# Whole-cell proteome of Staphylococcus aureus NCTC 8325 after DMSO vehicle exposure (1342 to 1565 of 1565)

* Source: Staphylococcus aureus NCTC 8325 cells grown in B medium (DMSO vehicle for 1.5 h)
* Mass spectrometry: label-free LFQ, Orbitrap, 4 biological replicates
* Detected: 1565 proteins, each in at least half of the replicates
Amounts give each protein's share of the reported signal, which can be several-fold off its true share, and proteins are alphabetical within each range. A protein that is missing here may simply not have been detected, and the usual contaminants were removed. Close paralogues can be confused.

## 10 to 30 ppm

| Gene name | Name |
| --- | --- |
| ctsR | Transcriptional regulator CtsR |
| ecfA2 | Energy-coupling factor transporter ATP-binding protein EcfA2 |
| fapR | Transcription factor FapR |
| fdhD | Sulfur carrier protein FdhD |
| graS | Sensor histidine kinase GraS |
| gtf2 | Glycosyltransferase stabilizing protein Gtf2 |
| hisC | Histidinol-phosphate aminotransferase |
| hisD | Histidinol dehydrogenase |
| hisH | Imidazole glycerol phosphate synthase subunit HisH |
| hlgC | Gamma-hemolysin component C |
| hrcA | Heat-inducible transcription repressor HrcA |
| lacA | Galactose-6-phosphate isomerase subunit LacA |
| lytS | Sensor histidine kinase/phosphatase LytS |
| mnhE1 | Na(+)/H(+) antiporter subunit E1 |
| nadD | Probable nicotinate-nucleotide adenylyltransferase |
| rnpA | Ribonuclease P protein component |
| SAOUHSC_00107 | Bifunctional metallophosphatase/5'-nucleotidase |
| SAOUHSC_00115 | non-specific protein-tyrosine kinase |
| SAOUHSC_00120 | UDP-N-acetylglucosamine 2-epimerase |
| SAOUHSC_00129 | UDP-N-acetylglucosamine 2-epimerase (non-hydrolyzing) |
| SAOUHSC_00190 | GP-PDE domain-containing protein |
| SAOUHSC_00199 | Acetate CoA-transferase YdiF |
| SAOUHSC_00293 | NupC/NupG family nucleoside CNT transporter |
| SAOUHSC_00342 | Chromosome partioning protein, ParB family, putative |
| SAOUHSC_00430 | N-acetyltransferase domain-containing protein |
| SAOUHSC_00565 | YwdI family protein |
| SAOUHSC_00618 | Uncharacterized protein |
| SAOUHSC_00661 | Alpha/beta hydrolase fold-3 domain-containing protein |
| SAOUHSC_00663 | N-acetyltransferase domain-containing protein |
| SAOUHSC_00693 | Amino acid ABC transporter ATP-binding/permease protein |
| SAOUHSC_00702 | PPC domain-containing protein |
| SAOUHSC_00731 | Carnitine transport ATP-binding protein OpuCA |
| SAOUHSC_00736 | Putative lipid kinase SAOUHSC_00736 |
| SAOUHSC_00995 | Putative acetyltransferase SAOUHSC_00995 |
| SAOUHSC_01047 | Spermidine/putrescine ABC transporter, permease protein, putative |
| SAOUHSC_01069 | SCP-like extracellular protein |
| SAOUHSC_01135 | Beta-class phenol-soluble modulin |
| SAOUHSC_01137 | Noncanonical pyrimidine nucleotidase, YjjG family |
| SAOUHSC_01160 | VOC domain-containing protein |
| SAOUHSC_01206 | UPF0122 protein SAOUHSC_01206 |
| SAOUHSC_01376 | SWIM-type domain-containing protein |
| SAOUHSC_01412 | VWFA domain-containing protein |
| SAOUHSC_01464 | DUF1798 family protein |
| SAOUHSC_01583 | Conserved hypothetical phage protein |
| SAOUHSC_01600 | HTH araC/xylS-type domain-containing protein |
| SAOUHSC_01796 | Formamidopyrimidine-DNA glycosylase |
| SAOUHSC_01799 | Histidine kinase |
| SAOUHSC_01830 | GP-PDE domain-containing protein |
| SAOUHSC_01913 | Nudix hydrolase domain-containing protein |
| SAOUHSC_01918 | Excalibur calcium-binding domain-containing protein |
| SAOUHSC_01948 | ABC transporter domain protein |
| SAOUHSC_02006 | Metal-dependent hydrolase |
| SAOUHSC_02022 | Phage tail fiber protein, putative |
| SAOUHSC_02073 | Conserved hypothetical phage protein |
| SAOUHSC_02080 | Bacteriophage L54a, antirepressor, putative |
| SAOUHSC_02089 | Integrase, phage family, putative |
| SAOUHSC_02091 | HotDog ACOT-type domain-containing protein |
| SAOUHSC_02138 | Rhamnogalacturonase A/B/Epimerase-like pectate lyase domain-containing protein |
| SAOUHSC_02139 | Pyrazinamidase/nicotinamidase, putative |
| SAOUHSC_02154 | ABC transporter, ATP-binding protein, putative |
| SAOUHSC_02155 | HTH gntR-type domain-containing protein |
| SAOUHSC_02185 | Phi PVL orf 13-like protein |
| SAOUHSC_02248 | N-acetyltransferase domain-containing protein |
| SAOUHSC_02309 | YdbS-like PH domain-containing protein |
| SAOUHSC_02324 | HD domain-containing protein |
| SAOUHSC_02373 | L-aspartate--L-methionine ligase |
| SAOUHSC_02397 | ABC transporter, ATP-binding protein, putative |
| SAOUHSC_02400 | PTS system mannitol-specific EIICB component |
| SAOUHSC_02467 | Alpha-acetolactate decarboxylase |
| SAOUHSC_02546 | Molybdenum transport ATP-binding protein ModC, putative |
| SAOUHSC_02599 | Hex regulon repressor, putative |
| SAOUHSC_02658 | Membrane protein, putative |
| SAOUHSC_02677 | GAF domain-containing protein |
| SAOUHSC_02682 | uroporphyrinogen-III C-methyltransferase |
| SAOUHSC_02685 | Sirohydrochlorin chelatase |
| SAOUHSC_02687 | Formate/nitrite transporter, putative |
| SAOUHSC_02698 | Amino acid ABC transproter, permease protein, putative |
| SAOUHSC_02828 | VOC domain-containing protein |
| SAOUHSC_02894 | VOC domain-containing protein |
| SAOUHSC_02896 | DUF2316 family protein |
| SAOUHSC_02920 | 2-dehydropantoate 2-reductase |
| SAOUHSC_02945 | precorrin-2 dehydrogenase |
| SAOUHSC_02949 | Glutathione peroxidase |
| SAOUHSC_02954 | Putative hemin import ATP-binding protein HrtA |
| SAOUHSC_02956 | DNA-binding response regulator, putative |
| SAOUHSC_03027 | Transcription regulator PadR N-terminal domain-containing protein |
| scpA | Segregation and condensation protein A |
| tarB | Teichoic acid glycerol-phosphate primase |
| tarJ' | Ribulose-5-phosphate reductase 2 |
| thiE | Thiamine-phosphate synthase |

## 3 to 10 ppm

| Gene | Name |
| --- | --- |
| argG | Argininosuccinate synthase |
| arlS | Signal transduction histidine-protein kinase ArlS |
| aroD | 3-dehydroquinate dehydratase |
| cntD | Metal-staphylopine import system ATP-binding protein CntD |
| corA | Magnesium transport protein CorA |
| crtM | 4,4'-diapophytoene synthase |
| crtP | 4,4'-diaponeurosporene oxygenase |
| ebh | Extracellular matrix-binding protein ebh |
| esxB | Type VII secretion system extracellular protein B |
| flp | Protein flp |
| gtf1 | Glycosyltransferase Gtf1 |
| hlgB | Gamma-hemolysin component B |
| hptS | Sensor protein kinase HptS |
| hrtA | Putative hemin import ATP-binding protein HrtA |
| hssR | Heme response regulator HssR |
| hssS | Heme sensor protein HssS |
| ilvC | Ketol-acid reductoisomerase (NADP(+)) |
| isdA | Iron-regulated surface determinant protein A |
| lipA | Lipase 1 |
| mcsA | Protein-arginine kinase activator protein |
| mnhA2 | Putative antiporter subunit mnhA2 |
| mnhC1 | Na(+)/H(+) antiporter subunit C1 |
| mnmM | tRNA (mnm(5)s(2)U34)-methyltransferase |
| mscL | Large-conductance mechanosensitive channel |
| nikA | Nickel-binding protein NikA |
| nth | Endonuclease III |
| prmC | Release factor glutamine methyltransferase |
| pstS | Phosphate-binding protein PstS |
| recU | Holliday junction resolvase RecU |
| rpmJ | Large ribosomal subunit protein bL36 |
| SAOUHSC_00003 | Uncharacterized protein |
| SAOUHSC_00013 | Homoserine O-acetyltransferase |
| SAOUHSC_00037 | FAD/NAD(P)-binding domain-containing protein |
| SAOUHSC_00053 | Uncharacterized lipoprotein SAOUHSC_00053 |
| SAOUHSC_00057 | Peptidase M20 dimerisation domain-containing protein |
| SAOUHSC_00105 | Phosphonate ABC transporter, substrate-binding protein, putative |
| SAOUHSC_00126 | Capsular polysaccharide biosynthesis protein Cap8M |
| SAOUHSC_00128 | Cap5O protein/UDP-N-acetyl-D-mannosaminuronic acid dehydrogenase |
| SAOUHSC_00141 | Na+-translocating membrane potential-generating system MpsC domain-containing protein |
| SAOUHSC_00144 | Putative long chain fatty acid-CoA ligase VraA |
| SAOUHSC_00167 | Peptide ABC transporter, ATP-binding protein, putative |
| SAOUHSC_00200 | Membrane protein, putative |
| SAOUHSC_00215 | PTS system component, putative |
| SAOUHSC_00234 | HTH gntR-type domain-containing protein |
| SAOUHSC_00247 | Choloylglycine hydrolase/NAAA C-terminal domain-containing protein |
| SAOUHSC_00256 | Peptidase C51 domain-containing protein |
| SAOUHSC_00281 | Formate/nitrite transporter |
| SAOUHSC_00307 | Deacetylase sirtuin-type domain-containing protein |
| SAOUHSC_00325 | Efem/EfeO family lipoprotein |
| SAOUHSC_00334 | ABC-2 transporter permease |
| SAOUHSC_00376 | Phage protein |
| SAOUHSC_00404 | Uncharacterized lipoprotein SAOUHSC_00404 |
| SAOUHSC_00434 | Transcriptional regulator, lysR family, putative |
| SAOUHSC_00497 | HTH gntR-type domain-containing protein |
| SAOUHSC_00514 | NYN domain-containing protein |
| SAOUHSC_00558 | Putative acetyl-CoA C-acetyltransferase VraB |
| SAOUHSC_00569 | APC family permease |
| SAOUHSC_00582 | Rrf2 family transcriptional regulator |
| SAOUHSC_00610 | DUF1934 family protein |
| SAOUHSC_00687 | N-acetyltransferase domain-containing protein |
| SAOUHSC_00724 | Chorismate binding enzyme, putative |
| SAOUHSC_00759 | Threonine/serine exporter-like N-terminal domain-containing protein |
| SAOUHSC_00862 | DUF1027 domain-containing protein |
| SAOUHSC_00902 | Signal peptidase I |
| SAOUHSC_00924 | ABC transmembrane type-1 domain-containing protein |
| SAOUHSC_00989 | Aminotransferase |
| SAOUHSC_01021 | ABC transporter domain-containing protein |
| SAOUHSC_01045 | HTH cro/C1-type domain-containing protein |
| SAOUHSC_01156 | RNA-binding S4 domain-containing protein |
| SAOUHSC_01213 | YfhO family protein |
| SAOUHSC_01270 | YlbF family regulator |
| SAOUHSC_01407 | 5-bromo-4-chloroindolyl phosphate hydrolase |
| SAOUHSC_01440 | Probable queuosine precursor transporter |
| SAOUHSC_01502 | ATP-dependent DNA helicase RecQ |
| SAOUHSC_01503 | Helicase Helix-turn-helix domain-containing protein |
| SAOUHSC_01572 | Conserved hypothetical phage protein |
| SAOUHSC_01609 | Putative aromatic acid exporter C-terminal domain-containing protein |
| SAOUHSC_01647 | DUF910 family protein |
| SAOUHSC_01694 | Methyltransferase domain-containing protein |
| SAOUHSC_01840 | Transglycosylase domain protein |
| SAOUHSC_01849 | Acetoin utilization protein AcuC |
| SAOUHSC_01866 | Aminoglycoside phosphotransferase domain-containing protein |
| SAOUHSC_01981 | histidine kinase |
| SAOUHSC_02035 | Conserved hypothetical phage protein |
| SAOUHSC_02042 | Phi Mu50B-like protein |
| SAOUHSC_02044 | Conserved hypothetical phage protein |
| SAOUHSC_02064 | Phi ETA orf 25-like protein |
| SAOUHSC_02069 | Phi PV83 orf 20-like protein |
| SAOUHSC_02074 | Phi PVL orf 39-like protein |
| SAOUHSC_02086 | PV83 orf 4-like protein-related protein |
| SAOUHSC_02097 | YihY/virulence factor BrkB family protein |
| SAOUHSC_02100 | Cell wall-active antibiotics response LiaF-like C-terminal domain-containing protein |
| SAOUHSC_02103 | UPF0421 protein SAOUHSC_02103 |
| SAOUHSC_02129 | Staphostatin A domain-containing protein |
| SAOUHSC_02148 | DUF1700 domain-containing protein |
| SAOUHSC_02205 | Conserved hypothetical phage protein |
| SAOUHSC_02307 | YdbS-like PH domain-containing protein |
| SAOUHSC_02420 | Major facilitator superfamily (MFS) profile domain-containing protein |
| SAOUHSC_02450 | PTS system lactose-specific EIICB component |
| SAOUHSC_02458 | DUF3885 domain-containing protein |
| SAOUHSC_02468 | Acetolactate synthase, putative |
| SAOUHSC_02471 | Uncharacterized protein |
| SAOUHSC_02551 | N-acetyltransferase domain-containing protein |
| SAOUHSC_02590 | Amino acid permease/ SLC12A domain-containing protein |
| SAOUHSC_02605 | Peptidase M20 dimerisation domain-containing protein |
| SAOUHSC_02622 | Sodium/glutamate symporter |
| SAOUHSC_02691 | Toxin YoeB |
| SAOUHSC_02718 | ABC transporter ATP-binding protein |
| SAOUHSC_02719 | ABC transporter ATP-binding protein |
| SAOUHSC_02733 | Membrane protein, putative |
| SAOUHSC_02753 | Membrane protein, putative |
| SAOUHSC_02768 | Staphylopine dehydrogenase CntM |
| SAOUHSC_02819 | HTH marR-type domain-containing protein |
| SAOUHSC_02824 | Phospholipase/carboxylesterase/thioesterase domain-containing protein |
| SAOUHSC_02832 | ABC transporter domain-containing protein |
| SAOUHSC_02852 | HTH lysR-type domain-containing protein |
| SAOUHSC_02858 | Uncharacterized protein |
| SAOUHSC_02893 | UPF0291 protein SAOUHSC_02893 |
| SAOUHSC_02942 | Anaerobic ribonucleoside-triphosphate reductase, putative |
| SAOUHSC_02974 | Uncharacterized protein |
| SAOUHSC_02995 | Flavin reductase like domain-containing protein |
| SAOUHSC_02997 | N-acetyltransferase domain-containing protein |
| SAOUHSC_03019 | ABC transporter, ATP-binding protein, putative |
| SAOUHSC_03028 | DinB-like domain-containing protein |
| sbnE | L-2,3-diaminopropanoate--citrate ligase |
| sceD | Probable transglycosylase SceD |
| tadA | tRNA-specific adenosine deaminase |
| tilS | tRNA(Ile)-lysidine synthase |
| tmcAL | tRNA(Met) cytidine acetate ligase |
| ureC | Urease subunit alpha |
| ureE | Urease accessory protein UreE |
| xerC | Tyrosine recombinase XerC |

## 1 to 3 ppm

| Gene name | Protein |
| --- | --- |
| SAOUHSC_00139 | Acyl-CoA dehydrogenase |
| SAOUHSC_02596 | Uncharacterized protein |